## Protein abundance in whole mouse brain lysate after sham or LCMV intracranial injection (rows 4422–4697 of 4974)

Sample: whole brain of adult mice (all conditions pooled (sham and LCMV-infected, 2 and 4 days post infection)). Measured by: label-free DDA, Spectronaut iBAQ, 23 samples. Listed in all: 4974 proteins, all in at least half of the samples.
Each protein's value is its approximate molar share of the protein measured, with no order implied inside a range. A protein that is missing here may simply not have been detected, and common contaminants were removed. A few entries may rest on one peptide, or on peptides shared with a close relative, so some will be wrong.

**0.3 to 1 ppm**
L-aminoadipate-semialdehyde dehydrogenase-phosphopantetheinyl transferase (Aasdhppt) [Q9CQF6]; Phospholipid-transporting ATPase ABCA1 (Abca1) [P41233]; ATP-binding cassette sub-family A member 6 (Abca6) [Q8K441]; Activin receptor type-1B (Acvr1b) [Q61271]; Activity-dependent neuroprotector homeobox protein (Adnp) [Q9Z103]; Arf-GAP with GTPase, ANK repeat and PH domain-containing protein 1 (Agap1) [E9Q3K3]; Cytosolic carboxypeptidase 1 (Agtpbp1) [Q641K1]; Adherens junction-associated protein 1 (Ajap1) [A2ALI5]; Aldo-keto reductase family 1 member B7 (Akr1b7) [P21300]; Alpha-1,2-mannosyltransferase ALG9 (Alg9) [Q8VDI9]; Alpha-ketoglutarate-dependent dioxygenase alkB homolog 7, mitochondrial (Alkbh7) [Q9D6Z0]; Ankyrin repeat and IBR domain-containing protein 1 (Ankib1) [Q6ZPS6]; Ankyrin repeat and LEM domain-containing protein 2 (Ankle2) [Q6P1H6]; AP-4 complex subunit mu-1 (Ap4m1) [Q9JKC7]; AP-4 complex subunit sigma-1 (Ap4s1) [Q9WVL1]; Rho GTPase-activating protein 25 (Arhgap25) [Q8BYW1]; Rho GTPase-activating protein 27 (Arhgap27) [A2AB59]; Aryl hydrocarbon receptor nuclear translocator 2 (Arnt2) [Q61324]; Activating signal cointegrator 1 complex subunit 1 (Ascc1) [Q9D8Z1]; Acid-sensing ion channel 2 (Asic2) [Q925H0]; BBSome complex member BBS2 (Bbs2) [Q9CWF6]; BRCA2 and CDKN1A-interacting protein (Bccip) [Q9CWI3]; BLOC-1-related complex subunit 7 (Borcs7) [Q9CRC6]; Complement C4-B (C4b) [P01029]; Cullin-associated NEDD8-dissociated protein 2 (Cand2) [Q6ZQ73]; Calpain-7 (Capn7) [Q9R1S8]; Caspase recruitment domain-containing protein 19 (Card19) [Q9D1I2]; Monocyte differentiation antigen CD14 (Cd14) [P10810].
Pre-mRNA-processing factor 17 (Cdc40) [Q9DC48]; Parafibromin (Cdc73) [Q8JZM7]; Cadherin-6 (Cdh6) [P97326]; Cadherin EGF LAG seven-pass G-type receptor 2 (Celsr2) [Q9R0M0]; Centrosomal protein of 97 kDa (Cep97) [Q9CZ62]; Chromosome alignment-maintaining phosphoprotein 1 (Champ1) [Q8K327]; Muscarinic acetylcholine receptor M2 (Chrm2) [Q9ERZ4]; Protein cornichon homolog 1 (Cnih1) [D6RGU4]; Contactin-3 (Cntn3) [Q07409]; Contactin-6 (Cntn6) [Q9JMB8]; Contactin-associated protein like 5-1 (Cntnap5a) [Q0V8T9]; Conserved oligomeric Golgi complex subunit 1 (Cog1) [Q9Z160]; Collagen alpha-1(VI) chain (Col6a1) [Q04857]; Procollagen galactosyltransferase 1 (Colgalt1) [Q8K297]; COMM domain-containing protein 8 (Commd8) [Q9CZG3]; Cleavage and polyadenylation specificity factor subunit 2 (Cpsf2) [O35218]; Protein CREG2 (Creg2) [Q8BGC9]; Centriolar satellite-associated tubulin polyglutamylase complex regulator 1 (Cstpp1) [Q8BHR8]; Cytoplasmic tRNA 2-thiolation protein 1 (Ctu1) [Q99J10]; CWF19-like protein 1 (Cwf19l1) [Q8CI33]; Cytochrome P450 20A1 (Cyp20a1) [Q8BKE6]; Cytochrome P450 7B1 (Cyp7b1) [Q60991]; RNA helicase (Ddx19b) [Q8R3C7]; ATP-dependent RNA helicase DDX25 (Ddx25) [Q9QY15]; ATP-dependent RNA helicase DDX50 (Ddx50) [Q99MJ9]; DENN/MADD domain-containing 4A (Dennd4a) [E9Q8V6]; DENN domain-containing protein 5B (Dennd5b) [A2RSQ0]; Diacylglycerol kinase delta (Dgkd) [E9PUQ8].
Dihydrofolate reductase (Dhfr) [P00375]; Dehydrogenase/reductase SDR family member 11 (Dhrs11) [Q3U0B3]; ATP-dependent RNA helicase DHX29 (Dhx29) [Q6PGC1]; RNA helicase (Dhx38) [Q80X98]; Protein dispatched homolog 2 (Disp2) [Q8CIP5]; Disks large homolog 2 (Dlg2) [D3YUZ8]; Deoxyhypusine hydroxylase (Dohh) [Q99LN9]; UDP-N-acetylglucosamine--dolichyl-phosphate N-acetylglucosaminephosphotransferase (Dpagt1) [P42867]; Desmoplakin (Dsp) [E9Q557]; Dual specificity protein phosphatase 10 (Dusp10) [Q9ESS0]; Endothelin-converting enzyme 1 (Ece1) [Q4PZA2]; Ephrin-B2 (Efnb2) [P52800]; Very long chain fatty acid elongase 2 (Elovl2) [Q9JLJ4]; Ectonucleoside triphosphate diphosphohydrolase 6 (Entpd6) [Q3U0P5]; Band 4.1-like protein 4B (Epb41l4b) [A2ALK6]; Ectopic P granules protein 5 homolog (Epg5) [Q80TA9]; Ephrin type-B receptor 3 (Ephb3) [P54754]; Protein FAM117B (Fam117b) [Q3U3E2]; Protein FAM185A (Fam185a) [Q7TPD2]; Fatty acyl-CoA reductase 1 (Far1) [Q922J9]; FAST kinase domain-containing protein 2, mitochondrial (Fastkd2) [Q922E6]; Protocadherin Fat 2 (Fat2) [Q5F226]; Fibulin-1 (Fbln1) [Q08879]; F-box/WD repeat-containing protein 11 (Fbxw11) [Q5SRY7]; F-BAR domain only protein 2 (Fcho2) [Q3UQN2]; F-BAR and double SH3 domains protein 2 (Fchsd2) [Q3USJ8]; Tyrosine-protein kinase Fer (Fer) [P70451]; FERM and PDZ domain-containing 3 (Frmpd3) [A0A140LIW3].
Follistatin-related protein 1 (Fstl1) [Q62356]; FYVE and coiled-coil domain-containing protein 1 (Fyco1) [Q8VDC1]; GA-binding protein alpha chain (Gabpa) [Q00422]; Galactose-3-O-sulfotransferase 3 (Gal3st3) [P61315]; Growth arrest-specific protein 2 (Gas2) [P11862]; GAS2-like protein 1 (Gas2l1) [Q8JZP9]; Glutamyl-tRNA(Gln) amidotransferase subunit C, mitochondrial (Gatc) [Q8CBY0]; Ganglioside-induced differentiation-associated protein 2 (Gdap2) [Q9DBL2]; Glycerophosphoinositol inositolphosphodiesterase GDPD2 (Gdpd2) [Q9ESM6]; Gem-associated protein 2 (Gemin2) [Q9CQQ4]; Glucocorticoid-induced transcript 1 protein (Glcci1) [E9QKK4]; D-glucuronyl C5-epimerase (Glce) [Q9EPS3]; Guanine nucleotide-binding protein G(I)/G(S)/G(O) subunit gamma-13 (Gng13) [Q9JMF3]; G-protein coupled receptor 151 protein (Gpr151) [Q7TSN6]; GRAM domain-containing protein 4 (Gramd4) [Q8CB44]; General transcription factor IIF subunit 2 (Gtf2f2) [Q8R0A0]; General transcription factor IIIC, polypeptide 3 (Gtf3c3) [Q3TMP1]; General transcription factor 3C polypeptide 5 (Gtf3c5) [Q8R2T8]; H-2 class I histocompatibility antigen, Q10 alpha chain (H2-Q10) [P01898]; Heparan-alpha-glucosaminide N-acetyltransferase (Hgsnat) [Q3UDW8]; Hydroxymethylglutaryl-CoA synthase, mitochondrial (Hmgcs2) [P54869]; Type II inositol 1,4,5-trisphosphate 5-phosphatase (Inpp5b) [Q8K337]; Integrator complex subunit 14 (Ints14) [Q8R3P6]; Importin-13 (Ipo13) [Q8K0C1]; Iron-responsive element-binding protein 2 (Ireb2) [Q811J3]; Interferon regulatory factor 2-binding protein 2 (Irf2bp2) [E9Q1P8]; Insulin receptor substrate 2 (Irs2) [P81122]; Kinase (Itpkb) [B2RXC2].
Tyrosine-protein kinase (Jak1) [B1ASP2]; Janus kinase and microtubule-interacting protein 2 (Jakmip2) [D3YXK0]; Junctophilin-1 (Jph1) [Q9ET80]; Junctophilin-4 (Jph4) [Q80WT0]; Transcription factor JunD (Jund) [P15066]; KN motif and ankyrin repeat domain-containing protein 2 (Kank2) [Q8BX02]; KN motif and ankyrin repeat domain-containing protein 4 (Kank4) [Q6P9J5]; G protein-activated inward rectifier potassium channel 3 (Kcnj9) [P48543]; Kelch domain-containing protein 7A (Klhdc7a) [A2APT9]; Kelch-like protein 11 (Klhl11) [Q8CE33]; Ribosomal biogenesis protein LAS1L (Las1l) [A2BE28]; LEM domain-containing protein 2 (Lemd2) [Q6DVA0]; Lipase maturation factor 2 (Lmf2) [Q8C3X8]; Lon protease homolog 2, peroxisomal (Lonp2) [Q9DBN5]; Leucine-rich repeat and fibronectin type-III domain-containing protein 4 (Lrfn4) [Q80XU8]; Leucine-rich repeat and fibronectin type-III domain-containing protein 5 (Lrfn5) [Q8BXA0]; Leucine-rich repeat-containing protein 20 (Lrrc20) [Q8CI70]; Leucine-rich repeat-containing protein 75A (Lrrc75a) [Q7TSF4]; Volume-regulated anion channel subunit LRRC8B (Lrrc8b) [Q5DU41]; Mitotic spindle assembly checkpoint protein MAD1 (Mad1l1) [Q9WTX8]; Mannosyl-oligosaccharide 1,2-alpha-mannosidase IB (Man1a2) [P39098]; Lysosomal alpha-mannosidase (Man2b1) [O09159]; Dual specificity mitogen-activated protein kinase kinase 5 (Map2k5) [Q9WVS7]; Mitogen-activated protein kinase kinase kinase 4 (Map3k4) [O08648]; C-Jun-amino-terminal kinase-interacting protein 2 (Mapk8ip2) [Q9ERE9]; Target of rapamycin complex 2 subunit MAPKAP1 (Mapkap1) [Q8BKH7]; Multiple C2 and transmembrane domain-containing protein 1 (Mctp1) [E9PV86]; CDK-activating kinase assembly factor MAT1 (Mnat1) [P51949].
rRNA methyltransferase 1, mitochondrial (Mrm1) [Q99J25]; Large ribosomal subunit protein bL32m (Mrpl32) [Q9DCI9]; Translation initiation factor IF-3, mitochondrial (Mtif3) [Q9CZD5]; Methionine synthase (Mtr) [A6H5Y3]; Nucleus accumbens-associated protein 2 (Nacc2) [Q9DCM7]; Alpha-N-acetylglucosaminidase (Naglu) [O88325]; NADH dehydrogenase (ubiquinone) complex I, assembly factor 6 (Ndufaf6) [A2AIL4]; Nectin-2 (Nectin2) [P32507]; Sialidase-4 (Neu4) [Q8BZL1]; NHS-like protein 2 (Nhsl2) [B1AXH1]; Magnesium transporter NIPA4 (Nipal4) [Q8BZF2]; NACHT, LRR and PYD domains-containing protein 9C (Nlrp9c) [Q66X01]; 60S ribosomal export protein NMD3 (Nmd3) [Q99L48]; Neuronal pentraxin-2 (Nptx2) [O70340]; NAD-capped RNA hydrolase NUDT12 (Nudt12) [Q9DCN1]; Nucleoporin NUP188 (Nup188) [Q6ZQH8]; Neurexophilin-1 (Nxph1) [Q61200]; Optineurin (Optn) [Q8K3K8]; Esterase OVCA2 (Ovca2) [Q9D7E3]; Proton-activated chloride channel (Pacc1) [Q9D771]; Pannexin-1 (Panx1) [Q9JIP4]; Membrane progestin receptor delta (Paqr6) [Q6TCG5]; Pericentriolar material 1 protein (Pcm1) [Q9R0L6]; Alpha-neoendorphin (Pdyn) [O35852]; Inactive tyrosine-protein kinase PEAK1 (Peak1) [Q69Z38]; Peroxisomal membrane protein PEX16 (Pex16) [Q91XC9]; Phosphatase and actin regulator 4 (Phactr4) [Q501J7]; Polyhomeotic-like protein 2 (Phc2) [Q9QWH1].
Lysine-specific demethylase PHF2 (Phf2) [Q9WTU0]; Phosphorylase b kinase gamma catalytic chain, liver/testis isoform (Phkg2) [Q9DB30]; Phytanoyl-CoA dioxygenase, peroxisomal (Phyh) [O35386]; 5'-3' exonuclease PLD4 (Pld4) [Q8BG07]; Pleckstrin homology domain-containing family A member 7 (Plekha7) [Q3UIL6]; Plasminogen (Plg) [P20918]; RNA-binding protein PNO1 (Pno1) [Q9CPS7]; Podocalyxin (Podxl) [Q9R0M4]; Protein O-glucosyltransferase 3 (Poglut3) [G5E897]; DNA-directed RNA polymerase III subunit RPC4 (Polr3d) [Q91WD1]; Protein phosphatase 1 regulatory subunit 37 (Ppp1r37) [Q8BKR5]; Phosphatidylinositol 3,4,5-trisphosphate-dependent Rac exchanger 2 protein (Prex2) [Q3LAC4]; Prolyl-tRNA synthetase associated domain-containing protein 1 (Prorsd1) [Q9D820]; Proline-rich protein 12 (Prr12) [E9PYL2]; Protein PRRC2B (Prrc2b) [F8WHT3]; Protein prenyltransferase alpha subunit repeat-containing 1 (Ptar1) [A0A494B9V8]; Pentatricopeptide repeat-containing protein 2, mitochondrial (Ptcd2) [Q8R3K3]; Inactive tyrosine-protein kinase 7 (Ptk7) [Q8BKG3]; Tyrosine-protein phosphatase non-receptor type 4 (Ptpn4) [Q9WU22]; Putative peptidyl-tRNA hydrolase PTRHD1 (Ptrhd1) [D3Z4S3]; Uncharacterized protein C15orf61 homolog (Q0VG49); UPF0415 protein C7orf25 homolog (Q91WD4); UPF0729 protein C18orf32 homolog (Q91WE4); Ashwin (Q922M7); Glutaredoxin-like protein C5orf63 homolog (Q9CWB7); R3H domain-containing 1 (R3hdm1) [E9Q9Q2]; Ras-related protein Rab-36 (Rab36) [D3YZ27]; Ras-related protein Rab-3D (Rab3d) [P35276].
Ras GTPase-activating protein 2 (Rasa2) [P58069]; RanBP-type and C3HC4-type zinc finger-containing protein 1 (Rbck1) [Q9WUB0]; RAB11-binding protein RELCH (Relch) [A0A087WSS1]; Regulator of microtubule dynamics protein 2 (Rmdn2) [Q8BSE0]; Ribonuclease 4 (Rnase4) [Q8C7E4]; Replication protein A 14 kDa subunit (Rpa3) [Q9CQ71]; Ribonuclease P protein subunit p14 (Rpp14) [J3QMX0]; Ribonuclease P protein subunit p30 (Rpp30) [O88796]; RRP12-like protein (Rrp12) [Q6P5B0]; Ribosome biogenesis regulatory protein homolog (Rrs1) [Q9CYH6]; Remodeling and spacing factor 1 (Rsf1) [E9PWW9]; Reticulon-4 receptor-like 1 (Rtn4rl1) [Q8K0S5]; Ryanodine receptor 2 (Ryr2) [A0A1Y7VK09]; SAYSvFN domain-containing protein 1 (Saysd1) [Q8K190]; Short coiled-coil protein (Scoc) [Q78YZ6]; SEC14-like protein 1 (Sec14l1) [A8Y5H7]; Septin-2 (Septin2) [E9Q3V6]; Serine (Or cysteine) peptidase inhibitor, clade B, member 9D (Serpinb9d) [Q8BMT0]; Seizure protein 6 (Sez6) [Q7TSK2]; Swi5-dependent recombination DNA repair protein 1 homolog (Sfr1) [Q8BP27]; Sonic hedgehog protein (Shh) [Q62226]; Paired amphipathic helix protein Sin3a (Sin3a) [Q60520]; Solute carrier family 22 member 6 (Slc22a6) [Q8VC69]; Solute carrier family 35 member E1 (Slc35e1) [Q8CD26]; Sodium-dependent multivitamin transporter (Slc5a6) [Q5U4D8]; Sodium- and chloride-dependent GABA transporter 2 (Slc6a13) [P31649]; SWI/SNF-related matrix-associated actin-dependent regulator of chromatin subfamily A-like protein 1 (Smarcal1) [Q8BJL0]; Single-pass membrane and coiled-coil domain-containing protein 2 (Smco2) [Q9DA21].
Nonsense-mediated mRNA decay factor SMG5 (Smg5) [Q6ZPY2]; Acid sphingomyelinase-like phosphodiesterase 3b (Smpdl3b) [P58242]; Snurportin-1 (Snupn) [Q80W37]; Sorting nexin-25 (Snx25) [E9Q1K0]; Sorbin and SH3 domain-containing protein 2 (Sorbs2) [A0A0R4J1T1]; Testican-3 (Spock3) [Q8BKV0]; Protein sprouty homolog 2 (Spry2) [Q9QXV8]; Spectrin alpha chain, erythrocytic 1 (Spta1) [P08032]; Polyprenal reductase (Srd5a3) [Q9WUP4]; Alpha-N-acetylneuraminate alpha-2,8-sialyltransferase ST8SIA3 (St8sia3) [Q64689]; SH3 and cysteine-rich domain-containing protein 2 (Stac2) [Q8R1B0]; Signal transducing adapter molecule 2 (Stam2) [O88811]; SURP and G-patch domain-containing protein 1 (Sugp1) [Q8CH02]; SUN domain-containing protein 1 (Sun1) [Q9D666]; Sushi domain-containing 5 (Susd5) [G3UW60]; Symplekin (Sympk) [Q80X82]; TBC1 domain family member 22A (Tbc1d22a) [Q8R5A6]; TBC1 domain family member 7 (Tbc1d7) [Q9D0K0]; Transcription elongation factor, mitochondrial (Tefm) [Q5SSK3]; Telomere length regulation protein TEL2 homolog (Telo2) [Q9DC40]; THAP domain-containing protein 11 (Thap11) [Q9JJD0]; THO complex subunit 2 (Thoc2) [B1AZI6]; Rho guanine nucleotide exchange factor TIAM2 (Tiam2) [Q6ZPF3]; Talin-2 (Tln2) [A0A1L1SRI1]; Transmembrane emp24 domain-containing protein 3 (Tmed3) [Q78IS1]; Tomoregulin-2 (Tmeff2) [Q9QYM9]; Transmembrane protein 198 (Tmem198) [Q8BG75]; Mechanosensitive cation channel TMEM63A (Tmem63a) [Q91YT8].
Osmosensitive cation channel TMEM63C (Tmem63c) [Q8CBX0]; Trinucleotide repeat-containing gene 6B protein (Tnrc6b) [Q8BKI2]; Torsin-1B (Tor1b) [Q9ER41]; Taperin (Tprn) [A2AI08]; tRNA (guanine(37)-N(1))-methyltransferase (Trmt5) [Q9D0C4]; Tubby protein (Tub) [Q3UEX1]; Ubiquitin-associated protein 1 (Ubap1) [Q8BH48]; Ubiquitin carboxyl-terminal hydrolase 12 (Usp12) [Q9D9M2]; Ubiquitin-specific peptidase 35 (Usp35) [M0QWN7]; Ubiquitin carboxyl-terminal hydrolase 54 (Usp54) [Q8BL06]; Vacuolar ATPase assembly protein VMA12 (Vma12) [Q5SYH2]; Vitronectin (Vtn) [P29788]; WD repeat and FYVE domain-containing protein 2 (Wdfy2) [Q8BUB4]; WD repeat-containing protein 43 (Wdr43) [Q6ZQL4]; Xanthine dehydrogenase/oxidase (Xdh) [Q00519]; Exportin-6 (Xpo6) [Q924Z6]; Zinc finger and BTB domain-containing protein 20 (Zbtb20) [Q8K0L9]; Zinc finger CCCH domain-containing protein 4 (Zc3h4) [Q6ZPZ3]; Zinc finger RNA-binding protein 2 (Zfr2) [E9Q5M4]; Protein ZNF365 (Znf365) [Q8BG89]; E3 ubiquitin-protein ligase ZNF598 (Znf598) [Q80YR4]; Cytoplasmic 60S subunit biogenesis factor ZNF622 (Znf622) [Q91VY9]; NFX1-type zinc finger-containing protein 1 (Znfx1) [Q8R151]; E3 ubiquitin-protein ligase ZNRF2 (Znrf2) [Q71FD5].